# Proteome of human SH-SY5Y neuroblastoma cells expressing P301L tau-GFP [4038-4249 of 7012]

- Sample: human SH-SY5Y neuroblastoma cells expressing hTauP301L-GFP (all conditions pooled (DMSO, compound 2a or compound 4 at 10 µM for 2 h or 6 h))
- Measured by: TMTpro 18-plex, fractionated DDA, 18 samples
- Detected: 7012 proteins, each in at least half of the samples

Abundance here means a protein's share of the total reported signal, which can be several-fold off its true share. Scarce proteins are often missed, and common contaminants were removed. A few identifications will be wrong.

4038. FBXO22 (F-box only protein 22) [Q8NEZ5]; 18 ppm
4039. AGPAT1 (1-acyl-sn-glycerol-3-phosphate acyltransferase alpha) [Q99943]; 18 ppm
4040. DUSP12 (Dual specificity protein phosphatase 12) [Q9UNI6]; 18 ppm
4041. GNG4 (Guanine nucleotide-binding protein G(I)/G(S)/G(O) subunit gamma-4) [P50150]; 18 ppm
4042. STX16 (Syntaxin-16) [O14662]; 18 ppm
4043. ACTR6 (Actin-related protein 6) [Q9GZN1]; 18 ppm
4044. ARHGEF18 (Rho guanine nucleotide exchange factor 18) [Q6ZSZ5]; 18 ppm
4045. ARSB (Arylsulfatase B) [P15848]; 18 ppm
4046. NFIB (Nuclear factor 1 B-type) [O00712]; 18 ppm
4047. ERI1 (3'-5' exoribonuclease 1) [Q8IV48]; 18 ppm
4048. RMC1 (Regulator of MON1-CCZ1 complex) [Q96DM3]; 18 ppm
4049. RAB32 (Ras-related protein Rab-32) [Q13637]; 18 ppm
4050. SYP (Synaptophysin) [P08247]; 18 ppm
4051. DPP7 (Dipeptidyl peptidase 2) [Q9UHL4]; 18 ppm
4052. GLMN (Glomulin) [Q92990]; 18 ppm
4053. PSMG1 (Proteasome assembly chaperone 1) [O95456]; 18 ppm
4054. MRPL23 (Large ribosomal subunit protein uL23m) [Q16540]; 18 ppm
4055. SERPINB1 (Leukocyte elastase inhibitor) [P30740]; 18 ppm
4056. WDR73 (Integrator complex assembly factor WDR73) [Q6P4I2]; 18 ppm
4057. ABHD12 (Lysophosphatidylserine lipase ABHD12) [Q8N2K0]; 18 ppm
4058. SESTD1 (SEC14 domain and spectrin repeat-containing protein 1) [Q86VW0]; 18 ppm
4059. BUD13 (BUD13 homolog) [Q9BRD0]; 18 ppm
4060. AK6 (Adenylate kinase isoenzyme 6) [Q9Y3D8]; 18 ppm
4061. SCAMP2 (Secretory carrier-associated membrane protein 2) [O15127]; 18 ppm
4062. DUSP11 (RNA/RNP complex-1-interacting phosphatase) [O75319]; 18 ppm
4063. SLAIN2 (SLAIN motif-containing protein 2) [Q9P270]; 18 ppm
4064. KIAA1143 (Uncharacterized protein KIAA1143) [Q96AT1]; 18 ppm
4065. PSMG4 (Proteasome assembly chaperone 4) [Q5JS54]; 18 ppm
4066. SIGMAR1 (Sigma non-opioid intracellular receptor 1) [Q99720]; 18 ppm
4067. RPTOR (Regulatory-associated protein of mTOR) [Q8N122]; 18 ppm
4068. FBLN1 (Fibulin-1) [P23142]; 18 ppm
4069. ARHGEF11 (Rho guanine nucleotide exchange factor 11) [O15085]; 18 ppm
4070. RCOR2 (REST corepressor 2) [Q8IZ40]; 18 ppm
4071. ATRIP (ATR-interacting protein) [Q8WXE1]; 18 ppm
4072. TRAM1 (Translocating chain-associated membrane protein 1) [Q15629]; 18 ppm
4073. UBE2G2 (Ubiquitin-conjugating enzyme E2 G2) [P60604]; 18 ppm
4074. MAOB (Amine oxidase [flavin-containing] B) [P27338]; 18 ppm
4075. PPCS (Phosphopantothenate--cysteine ligase) [Q9HAB8]; 18 ppm
4076. ETNK1 (Ethanolamine kinase 1) [Q9HBU6]; 18 ppm
4077. SCYL1 (N-terminal kinase-like protein) [Q96KG9]; 18 ppm
4078. CPE (Carboxypeptidase E) [P16870]; 18 ppm
4079. DNAJC6 (Auxilin) [O75061]; 18 ppm
4080. UBE4B (Ubiquitin conjugation factor E4 B) [O95155]; 18 ppm
4081. ATXN3 (Ataxin-3) [P54252]; 18 ppm
4082. VKORC1L1 (Vitamin K epoxide reductase complex subunit 1-like protein 1) [Q8N0U8]; 18 ppm
4083. MRPL32 (Large ribosomal subunit protein bL32m) [Q9BYC8]; 18 ppm
4084. RMND5A (E3 ubiquitin-protein transferase RMND5A) [Q9H871]; 18 ppm
4085. TBC1D9B (TBC1 domain family member 9B) [Q66K14]; 18 ppm
4086. COX15 (Heme A synthase COX15) [Q7KZN9]; 18 ppm
4087. PHACTR4 (Phosphatase and actin regulator 4) [Q8IZ21]; 18 ppm
4088. C11orf68 (UPF0696 protein C11orf68) [Q9H3H3]; 18 ppm
4089. BAG4 (BAG family molecular chaperone regulator 4) [O95429]; 18 ppm
4090. TIMMDC1 (Complex I assembly factor TIMMDC1, mitochondrial) [Q9NPL8]; 18 ppm
4091. ABHD11 (sn-1-specific diacylglycerol lipase ABHD11) [Q8NFV4]; 18 ppm
4092. EEFSEC (Selenocysteine-specific elongation factor) [P57772]; 18 ppm
4093. URGCP (Up-regulator of cell proliferation) [Q8TCY9]; 18 ppm
4094. NDUFAF1 (Complex I intermediate-associated protein 30, mitochondrial) [Q9Y375]; 18 ppm
4095. E2F7 (Transcription factor E2F7) [Q96AV8]; 18 ppm
4096. CXXC5 (CXXC-type zinc finger protein 5) [Q7LFL8]; 18 ppm
4097. WASF1 (Actin-binding protein WASF1) [Q92558]; 18 ppm
4098. BRD8 (Bromodomain-containing protein 8) [Q9H0E9]; 18 ppm
4099. TMED5 (Transmembrane emp24 domain-containing protein 5) [Q9Y3A6]; 17 ppm
4100. ARG2 (Arginase-2, mitochondrial) [P78540]; 17 ppm
4101. MAPK14 (Mitogen-activated protein kinase 14) [Q16539]; 17 ppm
4102. RHBDD2 (Rhomboid domain-containing protein 2) [Q6NTF9]; 17 ppm
4103. POLR3F (DNA-directed RNA polymerase III subunit RPC6) [Q9H1D9]; 17 ppm
4104. SDF4 (45 kDa calcium-binding protein) [Q9BRK5]; 17 ppm
4105. MOCS3 (Adenylyltransferase and sulfurtransferase MOCS3) [O95396]; 17 ppm
4106. CDR2L (Cerebellar degeneration-related protein 2-like) [Q86X02]; 17 ppm
4107. FCHO2 (F-BAR domain only protein 2) [Q0JRZ9]; 17 ppm
4108. TAF6 (Transcription initiation factor TFIID subunit 6) [P49848]; 17 ppm
4109. ZNF3 (Zinc finger protein 3) [P17036]; 17 ppm
4110. PPP2CB (Serine/threonine-protein phosphatase 2A catalytic subunit beta isoform) [P62714]; 17 ppm
4111. LLPH (Protein LLP homolog) [Q9BRT6]; 17 ppm
4112. TOMM20 (Mitochondrial import receptor subunit TOM20 homolog) [Q15388]; 17 ppm
4113. RANBP10 (Ran-binding protein 10) [Q6VN20]; 17 ppm
4114. FADD (FAS-associated death domain protein) [Q13158]; 17 ppm
4115. CREB5 (Cyclic AMP-responsive element-binding protein 5) [Q02930]; 17 ppm
4116. ZNF618 (Zinc finger protein 618) [Q5T7W0]; 17 ppm
4117. GEMIN6 (Gem-associated protein 6) [Q8WXD5]; 17 ppm
4118. DMAC2 (Distal membrane-arm assembly complex protein 2) [Q9NW81]; 17 ppm
4119. PATZ1 (POZ-, AT hook-, and zinc finger-containing protein 1) [Q9HBE1]; 17 ppm
4120. DUS1L (tRNA-dihydrouridine(16/17) synthase [NAD(P)(+)]-like) [Q6P1R4]; 17 ppm
4121. HABP4 (Intracellular hyaluronan-binding protein 4) [Q5JVS0]; 17 ppm
4122. BAG5 (BAG family molecular chaperone regulator 5) [Q9UL15]; 17 ppm
4123. STX7 (Syntaxin-7) [O15400]; 17 ppm
4124. MRPS24 (Small ribosomal subunit protein uS3m) [Q96EL2]; 17 ppm
4125. POLB (DNA polymerase beta) [P06746]; 17 ppm
4126. UNC13D (Protein unc-13 homolog D) [Q70J99]; 17 ppm
4127. MRPL52 (Large ribosomal subunit protein mL52) [Q86TS9]; 17 ppm
4128. ABCC1 (Multidrug resistance-associated protein 1) [P33527]; 17 ppm
4129. RIMS3 (Regulating synaptic membrane exocytosis protein 3) [Q9UJD0]; 17 ppm
4130. UBE2D1/UBE2D4 (Ubiquitin-conjugating enzyme E2 D1) [P51668]; 17 ppm
4131. PIK3CA (Phosphatidylinositol 4,5-bisphosphate 3-kinase catalytic subunit alpha isoform) [P42336]; 17 ppm
4132. COX7A2L (Cytochrome c oxidase subunit 7A2-like, mitochondrial) [O14548]; 17 ppm
4133. WNK3 (Serine/threonine-protein kinase WNK3) [Q9BYP7]; 17 ppm
4134. TENM4 (Teneurin-4) [Q6N022]; 17 ppm
4135. DCTN6 (Dynactin subunit 6) [O00399]; 17 ppm
4136. GNGT1/GNG11/GNGT2 (Guanine nucleotide-binding protein G(T) subunit gamma-T1) [P63211]; 17 ppm
4137. PHLDB1 (Pleckstrin homology-like domain family B member 1) [Q86UU1]; 17 ppm
4138. SH3BGRL2 (SH3 domain-binding glutamic acid-rich-like protein 2) [Q9UJC5]; 17 ppm
4139. DDX19B (ATP-dependent RNA helicase DDX19B) [Q9UMR2]; 17 ppm
4140. TRIP10 (Cdc42-interacting protein 4) [Q15642]; 17 ppm
4141. CDK13 (Cyclin-dependent kinase 13) [Q14004]; 17 ppm
4142. DLGAP4 (Disks large-associated protein 4) [Q9Y2H0]; 17 ppm
4143. MICOS10 (MICOS complex subunit MIC10) [Q5TGZ0]; 17 ppm
4144. ARL6IP4 (ADP-ribosylation factor-like protein 6-interacting protein 4) [Q66PJ3]; 17 ppm
4145. GYS1 (Glycogen [starch] synthase, muscle) [P13807]; 17 ppm
4146. ITGA2 (Integrin alpha-2) [P17301]; 17 ppm
4147. POLR3D (DNA-directed RNA polymerase III subunit RPC4) [P05423]; 17 ppm
4148. UNC5C (Netrin receptor UNC5C) [O95185]; 17 ppm
4149. DNAJB2 (DnaJ homolog subfamily B member 2) [P25686]; 17 ppm
4150. TPP1 (Tripeptidyl-peptidase 1) [O14773]; 17 ppm
4151. NCSTN (Nicastrin) [Q92542]; 17 ppm
4152. RP2 (Protein XRP2) [O75695]; 17 ppm
4153. STX4 (Syntaxin-4) [Q12846]; 17 ppm
4154. ADISSP (Adipose-secreted signaling protein) [Q9GZN8]; 17 ppm
4155. ACTR3B (Actin-related protein 3B) [Q9P1U1]; 17 ppm
4156. DDHD2 (Triacylglycerol hydrolase DDHD2) [O94830]; 17 ppm
4157. PCSK1N (ProSAAS) [Q9UHG2]; 17 ppm
4158. THY1 (Thy-1 membrane glycoprotein) [P04216]; 17 ppm
4159. TMF1 (TATA element modulatory factor) [P82094]; 17 ppm
4160. SDE2 (Splicing regulator SDE2) [Q6IQ49]; 17 ppm
4161. SHPK (Sedoheptulokinase) [Q9UHJ6]; 17 ppm
4162. RIPK1 (Receptor-interacting serine/threonine-protein kinase 1) [Q13546]; 17 ppm
4163. DACH1 (Dachshund homolog 1) [Q9UI36]; 17 ppm
4164. JMJD1C (Probable JmjC domain-containing histone demethylation protein 2C) [Q15652]; 17 ppm
4165. BRIP1 (Fanconi anemia group J protein) [Q9BX63]; 17 ppm
4166. TRAPPC5 (Trafficking protein particle complex subunit 5) [Q8IUR0]; 17 ppm
4167. HEMK2 (Methyltransferase HEMK2) [Q9Y5N5]; 17 ppm
4168. RMDN3 (Regulator of microtubule dynamics protein 3) [Q96TC7]; 17 ppm
4169. EMILIN1 (EMILIN-1) [Q9Y6C2]; 17 ppm
4170. UBQLN2 (Ubiquilin-2) [Q9UHD9]; 17 ppm
4171. ING5 (Inhibitor of growth protein 5) [Q8WYH8]; 17 ppm
4172. TSHZ3 (Teashirt homolog 3) [Q63HK5]; 17 ppm
4173. MOCS2 (Molybdopterin synthase catalytic subunit) [O96007]; 17 ppm
4174. ARAP1 (Arf-GAP with Rho-GAP domain, ANK repeat and PH domain-containing protein 1) [Q96P48]; 17 ppm
4175. DAD1 (Dolichyl-diphosphooligosaccharide--protein glycosyltransferase subunit DAD1) [P61803]; 17 ppm
4176. TSC2 (Tuberin) [P49815]; 16 ppm
4177. ZFX/ZFY (Zinc finger X-chromosomal protein) [P17010]; 16 ppm
4178. ASL (Argininosuccinate lyase) [P04424]; 16 ppm
4179. RAI14 (Ankycorbin) [Q9P0K7]; 16 ppm
4180. CLCC1 (Chloride channel CLIC-like protein 1) [Q96S66]; 16 ppm
4181. RNF123 (E3 ubiquitin-protein ligase RNF123) [Q5XPI4]; 16 ppm
4182. MTFR1L (Mitochondrial fission regulator 1-like) [Q9H019]; 16 ppm
4183. NAA35 (N-alpha-acetyltransferase 35, NatC auxiliary subunit) [Q5VZE5]; 16 ppm
4184. ERLIN1 (Erlin-1) [O75477]; 16 ppm
4185. ATG12 (Ubiquitin-like protein ATG12) [O94817]; 16 ppm
4186. SMAP2 (Stromal membrane-associated protein 2) [Q8WU79]; 16 ppm
4187. NCBP2AS2 (Protein NCBP2AS2) [Q69YL0]; 16 ppm
4188. C5orf24 (UPF0461 protein C5orf24) [Q7Z6I8]; 16 ppm
4189. DUS2 (tRNA-dihydrouridine(20) synthase [NAD(P)+]-like) [Q9NX74]; 16 ppm
4190. ANKRD50 (Ankyrin repeat domain-containing protein 50) [Q9ULJ7]; 16 ppm
4191. DDB2 (DNA damage-binding protein 2) [Q92466]; 16 ppm
4192. ARRDC3 (Arrestin domain-containing protein 3) [Q96B67]; 16 ppm
4193. NUDCD2 (NudC domain-containing protein 2) [Q8WVJ2]; 16 ppm
4194. PNMA2 (Paraneoplastic antigen Ma2) [Q9UL42]; 16 ppm
4195. WEE1 (Wee1-like protein kinase) [P30291]; 16 ppm
4196. CASC3 (Protein CASC3) [O15234]; 16 ppm
4197. PDLIM1 (PDZ and LIM domain protein 1) [O00151]; 16 ppm
4198. LRRC20 (Leucine-rich repeat-containing protein 20) [Q8TCA0]; 16 ppm
4199. SLC25A29 (Mitochondrial basic amino acids transporter) [Q8N8R3]; 16 ppm
4200. KDSR (3-ketodihydrosphingosine reductase) [Q06136]; 16 ppm
4201. TMEM201 (Transmembrane protein 201) [Q5SNT2]; 16 ppm
4202. TMEM87A (Transmembrane protein 87A) [Q8NBN3]; 16 ppm
4203. CYTH1 (Cytohesin-1) [Q15438]; 16 ppm
4204. LGALS8 (Galectin-8) [O00214]; 16 ppm
4205. CELF5 (CUGBP Elav-like family member 5) [Q8N6W0]; 16 ppm
4206. ATPAF1 (ATP synthase mitochondrial F1 complex assembly factor 1) [Q5TC12]; 16 ppm
4207. NSG2 (Neuronal vesicle trafficking-associated protein 2) [Q9Y328]; 16 ppm
4208. THAP11 (THAP domain-containing protein 11) [Q96EK4]; 16 ppm
4209. GIGYF1 (GRB10-interacting GYF protein 1) [O75420]; 16 ppm
4210. ZNF22 (Zinc finger protein 22) [P17026]; 16 ppm
4211. MADD (MAP kinase-activating death domain protein) [Q8WXG6]; 16 ppm
4212. ACAA1 (3-ketoacyl-CoA thiolase, peroxisomal) [P09110]; 16 ppm
4213. MMAB (Corrinoid adenosyltransferase MMAB) [Q96EY8]; 16 ppm
4214. ARHGEF40 (Rho guanine nucleotide exchange factor 40) [Q8TER5]; 16 ppm
4215. ZNF121 (Zinc finger protein 121) [P58317]; 16 ppm
4216. TRMT11 (tRNA (guanine(10)-N(2))-methyltransferase TRMT11) [Q7Z4G4]; 16 ppm
4217. GIT2 (ARF GTPase-activating protein GIT2) [Q14161]; 16 ppm
4218. CEP152 (Centrosomal protein of 152 kDa) [O94986]; 16 ppm
4219. BNIP1 (Vesicle transport protein SEC20) [Q12981]; 16 ppm
4220. SKA3 (Spindle and kinetochore-associated protein 3) [Q8IX90]; 16 ppm
4221. CLP1 (Polyribonucleotide 5'-hydroxyl-kinase Clp1) [Q92989]; 16 ppm
4222. DERPC (Decreased expression in renal and prostate cancer protein) [P0CG12]; 16 ppm
4223. ZFP91 (E3 ubiquitin-protein ligase ZFP91) [Q96JP5]; 16 ppm
4224. CEND1 (Cell cycle exit and neuronal differentiation protein 1) [Q8N111]; 16 ppm
4225. MRPL48 (Large ribosomal subunit protein mL48) [Q96GC5]; 16 ppm
4226. WDR44 (WD repeat-containing protein 44) [Q5JSH3]; 16 ppm
4227. BAZ2A (Bromodomain adjacent to zinc finger domain protein 2A) [Q9UIF9]; 16 ppm
4228. CCNK (Cyclin-K) [O75909]; 16 ppm
4229. ZRSR2 (U2 small nuclear ribonucleoprotein auxiliary factor 35 kDa subunit-related protein 2) [Q15696]; 16 ppm
4230. SEPTIN3 (Neuronal-specific septin-3) [Q9UH03]; 16 ppm
4231. ZBTB14 (Zinc finger and BTB domain-containing protein 14) [O43829]; 16 ppm
4232. TRMT61B (tRNA (adenine(58)-N(1))-methyltransferase, mitochondrial) [Q9BVS5]; 16 ppm
4233. RABL2B/RABL2A (Rab-like protein 2B) [Q9UNT1]; 16 ppm
4234. TTBK1 (Tau-tubulin kinase 1) [Q5TCY1]; 16 ppm
4235. SRR (Serine racemase) [Q9GZT4]; 16 ppm
4236. SRSF12 (Serine/arginine-rich splicing factor 12) [Q8WXF0]; 16 ppm
4237. TP53BP2 (Apoptosis-stimulating of p53 protein 2) [Q13625]; 16 ppm
4238. PTPRF (Receptor-type tyrosine-protein phosphatase F) [P10586]; 16 ppm
4239. MAP3K4 (Mitogen-activated protein kinase kinase kinase 4) [Q9Y6R4]; 16 ppm
4240. NIPSNAP3A (Protein NipSnap homolog 3A) [Q9UFN0]; 16 ppm
4241. PDXK (Pyridoxal kinase) [O00764]; 16 ppm
4242. UBR2 (E3 ubiquitin-protein ligase UBR2) [Q8IWV8]; 16 ppm
4243. CAMK2G (Calcium/calmodulin-dependent protein kinase type II subunit gamma) [Q13555]; 16 ppm
4244. PRMT6 (Protein arginine N-methyltransferase 6) [Q96LA8]; 16 ppm
4245. ZSCAN2 (Zinc finger and SCAN domain-containing protein 2) [Q7Z7L9]; 16 ppm
4246. AK4 (Adenylate kinase 4, mitochondrial) [P27144]; 16 ppm
4247. SRA1 (Steroid receptor RNA activator 1) [Q9HD15]; 16 ppm
4248. VGLL4 (Transcription cofactor vestigial-like protein 4) [Q14135]; 16 ppm
4249. MTG1 (Mitochondrial ribosome-associated GTPase 1) [Q9BT17]; 16 ppm